== PC 27:1_16:0 ==

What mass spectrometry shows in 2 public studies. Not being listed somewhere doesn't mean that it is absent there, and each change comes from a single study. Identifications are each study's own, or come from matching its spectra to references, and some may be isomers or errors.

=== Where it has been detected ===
superior frontal grey matter (Homo sapiens) | 1 study
superior frontal white matter (Homo sapiens) | 1 study
superior parietal grey matter (Homo sapiens) | 1 study
superior parietal white matter (Homo sapiens) | 1 study
MIA PaCa-2 cells (Homo sapiens) | 1 study